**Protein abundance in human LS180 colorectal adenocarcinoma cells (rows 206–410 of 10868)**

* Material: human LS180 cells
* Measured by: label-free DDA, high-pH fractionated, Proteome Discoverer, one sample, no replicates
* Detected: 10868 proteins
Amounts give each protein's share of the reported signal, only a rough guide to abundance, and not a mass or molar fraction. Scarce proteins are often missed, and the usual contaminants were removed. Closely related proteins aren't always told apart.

* Glucose-6-phosphate 1-dehydrogenase (G6PD) [P11413] [0.087%]
* Multifunctional protein CAD (CAD) [P27708] [0.087%]
* Stalled ribosome sensor GCN1 (GCN1) [Q92616] [0.087%]
* Glutathione reductase, mitochondrial (GSR) [P00390] [0.086%]
* Small ribosomal subunit protein eS19 (RPS19) [P39019] [0.086%]
* Malate dehydrogenase, cytoplasmic (MDH1) [P40925] [0.085%]
* 26S proteasome non-ATPase regulatory subunit 1 (PSMD1) [Q99460] [0.084%]
* Valine--tRNA ligase (VARS1) [P26640] [0.082%]
* High mobility group protein B2 (HMGB2) [P26583] [0.081%]
* Serine/arginine-rich splicing factor 1 (SRSF1) [Q07955] [0.081%]
* Splicing factor 3B subunit 3 (SF3B3) [Q15393] [0.081%]
* Catenin beta-1 (CTNNB1) [P35222] [0.081%]
* Heterogeneous nuclear ribonucleoprotein D0 (HNRNPD) [Q14103] [0.08%]
* Heterogeneous nuclear ribonucleoprotein R (HNRNPR) [O43390] [0.08%]
* Glutamine--fructose-6-phosphate aminotransferase [isomerizing] 1 (GFPT1) [Q06210] [0.08%]
* Glycogen phosphorylase, brain form (PYGB) [P11216] [0.08%]
* Myoferlin (MYOF) [Q9NZM1] [0.08%]
* Large ribosomal subunit protein uL13 (RPL13A) [P40429] [0.08%]
* Solute carrier family 25 member 3 (SLC25A3) [Q00325] [0.079%]
* Probable ATP-dependent RNA helicase DDX17 (DDX17) [Q92841] [0.079%]
* DNA replication licensing factor MCM6 (MCM6) [Q14566] [0.079%]
* Threonine--tRNA ligase 1, cytoplasmic (TARS1) [P26639] [0.079%]
* Small ribosomal subunit protein eS25 (RPS25) [P62851] [0.079%]
* Far upstream element-binding protein 2 (KHSRP) [Q92945] [0.078%]
* Adenylyl cyclase-associated protein 1 (CAP1) [Q01518] [0.078%]
* Small ribosomal subunit protein uS15 (RPS13) [P62277] [0.078%]
* Large ribosomal subunit protein eL28 (RPL28) [P46779] [0.078%]
* DNA replication licensing factor MCM4 (MCM4) [P33991] [0.078%]
* RNA-splicing ligase RtcB homolog (RTCB) [Q9Y3I0] [0.078%]
* Interleukin enhancer-binding factor 2 (ILF2) [Q12905] [0.078%]
* DNA replication licensing factor MCM3 (MCM3) [P25205] [0.077%]
* Thioredoxin-dependent peroxide reductase, mitochondrial (PRDX3) [P30048] [0.077%]
* Exportin-2 (CSE1L) [P55060] [0.077%]
* Calpain-1 catalytic subunit (CAPN1) [P07384] [0.076%]
* Kinectin (KTN1) [Q86UP2] [0.076%]
* Small ribosomal subunit protein eS7 (RPS7) [P62081] [0.076%]
* Aldehyde dehydrogenase, mitochondrial (ALDH2) [P05091] [0.075%]
* Integrin alpha-6 (ITGA6) [P23229] [0.075%]
* Heterogeneous nuclear ribonucleoprotein F (HNRNPF) [P52597] [0.075%]
* Histone H1.0 (H1-0) [P07305] [0.075%]
* Nuclear autoantigenic sperm protein (NASP) [P49321] [0.075%]
* Serpin H1 (SERPINH1) [P50454] [0.074%]
* Actin-related protein 3 (ACTR3) [P61158] [0.074%]
* Glycine--tRNA ligase (GARS1) [P41250] [0.074%]
* Small ribosomal subunit protein uS10 (RPS20) [P60866] [0.074%]
* Small ribosomal subunit protein uS8 (RPS15A) [P62244] [0.074%]
* Phosphoglycerate mutase 1 (PGAM1) [P18669] [0.073%]
* Arginine--tRNA ligase, cytoplasmic (RARS1) [P54136] [0.073%]
* Citrate synthase, mitochondrial (CS) [O75390] [0.073%]
* Large ribosomal subunit protein eL32 (RPL32) [P62910] [0.073%]
* Small ribosomal subunit protein uS9 (RPS16) [P62249] [0.073%]
* Sarcoplasmic/endoplasmic reticulum calcium ATPase 2 (ATP2A2) [P16615] [0.072%]
* MICOS complex subunit MIC60 (IMMT) [Q16891] [0.072%]
* Large ribosomal subunit protein uL14 (RPL23) [P62829] [0.072%]
* Eukaryotic translation initiation factor 5B (EIF5B) [O60841] [0.072%]
* Aspartate--tRNA ligase, cytoplasmic (DARS1) [P14868] [0.071%]
* Non-selective voltage-gated ion channel VDAC2 (VDAC2) [P45880] [0.071%]
* Serine/arginine repetitive matrix protein 2 (SRRM2) [Q9UQ35] [0.071%]
* Mucin-2 (MUC2) [Q02817] [0.071%]
* Proteasome subunit alpha type-6 (PSMA6) [P60900] [0.071%]
* Very long-chain specific acyl-CoA dehydrogenase, mitochondrial (ACADVL) [P49748] [0.07%]
* Aconitate hydratase, mitochondrial (ACO2) [Q99798] [0.07%]
* Integrin beta-1 (ITGB1) [P05556] [0.07%]
* Histone H1.5 (H1-5) [P16401] [0.07%]
* Small ribosomal subunit protein eS10 (RPS10) [P46783] [0.07%]
* Eukaryotic translation initiation factor 3 subunit C (EIF3C) [Q99613] [0.069%]
* 26S proteasome non-ATPase regulatory subunit 11 (PSMD11) [O00231] [0.069%]
* Large ribosomal subunit protein eL24 (RPL24) [P83731] [0.069%]
* 3-ketoacyl-CoA thiolase, mitochondrial (ACAA2) [P42765] [0.068%]
* Elongation factor 1-delta (EEF1D) [P29692] [0.068%]
* Heterogeneous nuclear ribonucleoprotein U-like protein 2 (HNRNPUL2) [Q1KMD3] [0.068%]
* RNA-binding protein 14 (RBM14) [Q96PK6] [0.068%]
* Prostaglandin E synthase 3 (PTGES3) [Q15185] [0.067%]
* Lupus La protein (SSB) [P05455] [0.067%]
* Cytosol aminopeptidase (LAP3) [P28838] [0.067%]
* Polypyrimidine tract-binding protein 1 (PTBP1) [P26599] [0.067%]
* Enoyl-CoA hydratase, mitochondrial (ECHS1) [P30084] [0.067%]
* Rho GDP-dissociation inhibitor 1 (ARHGDIA) [P52565] [0.067%]
* Dipeptidase 1 (DPEP1) [P16444] [0.067%]
* Poly [ADP-ribose] polymerase 1 (PARP1) [P09874] [0.067%]
* Glucosidase 2 subunit beta (PRKCSH) [P14314] [0.067%]
* Protein arginine N-methyltransferase 1 (PRMT1) [Q99873] [0.066%]
* DNA replication licensing factor MCM5 (MCM5) [P33992] [0.066%]
* Dihydropyrimidinase-related protein 2 (DPYSL2) [Q16555] [0.066%]
* Myb-binding protein 1A (MYBBP1A) [Q9BQG0] [0.066%]
* Electron transfer flavoprotein subunit beta (ETFB) [P38117] [0.066%]
* Ribonuclease inhibitor (RNH1) [P13489] [0.066%]
* Protein SET (SET) [Q01105] [0.066%]
* Unconventional myosin-Id (MYO1D) [O94832] [0.065%]
* Leucine--tRNA ligase, cytoplasmic (LARS1) [Q9P2J5] [0.065%]
* Importin-5 (IPO5) [O00410] [0.065%]
* Ribosomal L1 domain-containing protein 1 (RSL1D1) [O76021] [0.065%]
* Proteasome subunit alpha type-1 (PSMA1) [P25786] [0.065%]
* Lamin-B2 (LMNB2) [Q03252] [0.064%]
* Probable ATP-dependent RNA helicase DDX46 (DDX46) [Q7L014] [0.064%]
* Small nuclear ribonucleoprotein Sm D2 (SNRPD2) [P62316] [0.064%]
* Proteasome activator complex subunit 1 (PSME1) [Q06323] [0.064%]
* DNA replication licensing factor MCM2 (MCM2) [P49736] [0.063%]
* Vigilin (HDLBP) [Q00341] [0.063%]
* 26S proteasome regulatory subunit 8 (PSMC5) [P62195] [0.063%]
* rRNA 2'-O-methyltransferase fibrillarin (FBL) [P22087] [0.063%]
* Small ribosomal subunit protein uS7 (RPS5) [P46782] [0.063%]
* E3 ubiquitin-protein ligase HUWE1 (HUWE1) [Q7Z6Z7] [0.063%]
* Delta(3,5)-Delta(2,4)-dienoyl-CoA isomerase, mitochondrial (ECH1) [Q13011] [0.062%]
* Apoptosis inhibitor 5 (API5) [Q9BZZ5] [0.062%]
* DNA replication licensing factor MCM7 (MCM7) [P33993] [0.062%]
* Large ribosomal subunit protein eL21 (RPL21) [P46778] [0.062%]
* Large ribosomal subunit protein uL15 (RPL27A) [P46776] [0.062%]
* Puromycin-sensitive aminopeptidase (NPEPPS) [P55786] [0.062%]
* Proteasome subunit alpha type-7 (PSMA7) [O14818] [0.061%]
* Ras-related protein Rab-7a (RAB7A) [P51149] [0.061%]
* Small ribosomal subunit protein eS12 (RPS12) [P25398] [0.061%]
* Superoxide dismutase [Cu-Zn] (SOD1) [P00441] [0.061%]
* Phosphoribosylformylglycinamidine synthase (PFAS) [O15067] [0.061%]
* Delta-1-pyrroline-5-carboxylate synthase (ALDH18A1) [P54886] [0.061%]
* Splicing factor 3B subunit 2 (SF3B2) [Q13435] [0.061%]
* Large ribosomal subunit protein eL30 (RPL30) [P62888] [0.061%]
* Large ribosomal subunit protein eL27 (RPL27) [P61353] [0.06%]
* Zinc finger CCCH domain-containing protein 15 (ZC3H15) [Q8WU90] [0.06%]
* DNA damage-binding protein 1 (DDB1) [Q16531] [0.06%]
* Ran-specific GTPase-activating protein (RANBP1) [P43487] [0.06%]
* Parkinson disease protein 7 (PARK7) [Q99497] [0.06%]
* 116 kDa U5 small nuclear ribonucleoprotein component (EFTUD2) [Q15029] [0.06%]
* Heterogeneous nuclear ribonucleoprotein A/B (HNRNPAB) [Q99729] [0.06%]
* Dolichyl-diphosphooligosaccharide--protein glycosyltransferase subunit 2 (RPN2) [P04844] [0.06%]
* Fatty acid-binding protein 5 (FABP5) [Q01469] [0.06%]
* Coatomer subunit beta (COPB1) [P53618] [0.06%]
* Cystatin-B (CSTB) [P04080] [0.059%]
* Acylamino-acid-releasing enzyme (APEH) [P13798] [0.059%]
* Leucine-rich repeat-containing protein 59 (LRRC59) [Q96AG4] [0.059%]
* Pre-mRNA-processing factor 19 (PRPF19) [Q9UMS4] [0.059%]
* Eukaryotic initiation factor 4A-III (EIF4A3) [P38919] [0.058%]
* GMP synthase [glutamine-hydrolyzing] (GMPS) [P49915] [0.058%]
* Large ribosomal subunit protein eL36 (RPL36) [Q9Y3U8] [0.058%]
* Regulator of nonsense transcripts 1 (UPF1) [Q92900] [0.058%]
* Polymeric immunoglobulin receptor (PIGR) [P01833] [0.058%]
* E3 SUMO-protein ligase RanBP2 (RANBP2) [P49792] [0.057%]
* E3 ubiquitin-protein ligase UBR4 (UBR4) [Q5T4S7] [0.057%]
* Ribosome-binding protein 1 (RRBP1) [Q9P2E9] [0.057%]
* Poly(rC)-binding protein 2 (PCBP2) [Q15366] [0.057%]
* ATP-dependent 6-phosphofructokinase, liver type (PFKL) [P17858] [0.057%]
* Eukaryotic translation initiation factor 3 subunit B (EIF3B) [P55884] [0.057%]
* Thioredoxin domain-containing protein 5 (TXNDC5) [Q8NBS9] [0.057%]
* Sodium/potassium-transporting ATPase subunit beta-1 (ATP1B1) [P05026] [0.057%]
* Glutamine--tRNA ligase (QARS1) [P47897] [0.056%]
* Large ribosomal subunit protein eL20 (RPL18A) [Q02543] [0.056%]
* UDP-glucose:glycoprotein glucosyltransferase 1 (UGGT1) [Q9NYU2] [0.056%]
* Heat shock protein 105 kDa (HSPH1) [Q92598] [0.056%]
* Cytochrome b-c1 complex subunit 2, mitochondrial (UQCRC2) [P22695] [0.056%]
* Nucleolar protein 56 (NOP56) [O00567] [0.056%]
* Catenin alpha-1 (CTNNA1) [P35221] [0.056%]
* 28S rRNA (cytosine(4447)-C(5))-methyltransferase (NOP2) [P46087] [0.056%]
* IgGFc-binding protein (FCGBP) [Q9Y6R7] [0.056%]
* Calmodulin-3 (CALM3) [P0DP25] [0.056%]
* Succinate dehydrogenase [ubiquinone] flavoprotein subunit, mitochondrial (SDHA) [P31040] [0.056%]
* 26S proteasome regulatory subunit 7 (PSMC2) [P35998] [0.056%]
* Heterogeneous nuclear ribonucleoprotein U-like protein 1 (HNRNPUL1) [Q9BUJ2] [0.055%]
* Inorganic pyrophosphatase (PPA1) [Q15181] [0.055%]
* ATP synthase peripheral stalk subunit OSCP, mitochondrial (ATP5PO) [P48047] [0.055%]
* RuvB-like 2 (RUVBL2) [Q9Y230] [0.055%]
* Protein S100-P (S100P) [P25815] [0.055%]
* Large ribosomal subunit protein uL6 (RPL9) [P32969] [0.054%]
* Large ribosomal subunit protein eL38 (RPL38) [P63173] [0.054%]
* Transferrin receptor protein 1 (TFRC) [P02786] [0.054%]
* 26S proteasome regulatory subunit 4 (PSMC1) [P62191] [0.054%]
* Trifunctional enzyme subunit alpha, mitochondrial (HADHA) [P40939] [0.054%]
* Elongation factor 1-beta (EEF1B2) [P24534] [0.054%]
* Basigin (BSG) [P35613] [0.053%]
* Lipopolysaccharide-responsive and beige-like anchor protein (LRBA) [P50851] [0.053%]
* General transcription factor II-I (GTF2I) [P78347] [0.053%]
* Small ribosomal subunit protein uS19 (RPS15) [P62841] [0.053%]
* Nuclear pore membrane glycoprotein 210 (NUP210) [Q8TEM1] [0.053%]
* Exportin-1 (XPO1) [O14980] [0.053%]
* Major vault protein (MVP) [Q14764] [0.053%]
* Small ribosomal subunit protein eS26 (RPS26) [P62854] [0.053%]
* Kinesin-1 heavy chain (KIF5B) [P33176] [0.053%]
* Junction plakoglobin (JUP) [P14923] [0.053%]
* Galectin-3-binding protein (LGALS3BP) [Q08380] [0.053%]
* NADH-ubiquinone oxidoreductase 75 kDa subunit, mitochondrial (NDUFS1) [P28331] [0.053%]
* Aminopeptidase B (RNPEP) [Q9H4A4] [0.053%]
* Hepatoma-derived growth factor (HDGF) [P51858] [0.052%]
* Plakophilin-2 (PKP2) [Q99959] [0.052%]
* Nucleoside diphosphate kinase A (NME1) [P15531] [0.052%]
* Eukaryotic translation initiation factor 2 subunit 1 (EIF2S1) [P05198] [0.052%]
* Actin-related protein 2/3 complex subunit 2 (ARPC2) [O15144] [0.052%]
* Epithelial cell adhesion molecule (EPCAM) [P16422] [0.052%]
* RNA-binding protein FUS (FUS) [P35637] [0.052%]
* Glutathione S-transferase omega-1 (GSTO1) [P78417] [0.052%]
* Coatomer subunit beta' (COPB2) [P35606] [0.052%]
* Large ribosomal subunit protein eL34 (RPL34) [P49207] [0.052%]
* Far upstream element-binding protein 1 (FUBP1) [Q96AE4] [0.052%]
* Apoptosis-inducing factor 1, mitochondrial (AIFM1) [O95831] [0.052%]
* Epoxide hydrolase 1 (EPHX1) [P07099] [0.052%]
* Eukaryotic translation initiation factor 3 subunit L (EIF3L) [Q9Y262] [0.051%]
* Lysine--tRNA ligase (KARS1) [Q15046] [0.051%]
* Double-stranded RNA-specific adenosine deaminase (ADAR) [P55265] [0.051%]
* Ras GTPase-activating protein-binding protein 1 (G3BP1) [Q13283] [0.051%]
* Dolichyl-diphosphooligosaccharide--protein glycosyltransferase 48 kDa subunit (DDOST) [P39656] [0.051%]
* F-actin-capping protein subunit beta (CAPZB) [P47756] [0.051%]
* DNA repair nuclease/redox regulator APEX1 (APEX1) [P27695] [0.051%]
* Insulin-degrading enzyme (IDE) [P14735] [0.051%]
* Aspartate aminotransferase, cytoplasmic (GOT1) [P17174] [0.051%]
* Splicing factor 3A subunit 1 (SF3A1) [Q15459] [0.051%]
* Unconventional myosin-Ic (MYO1C) [O00159] [0.051%]
* 14-3-3 protein theta (YWHAQ) [P27348] [0.051%]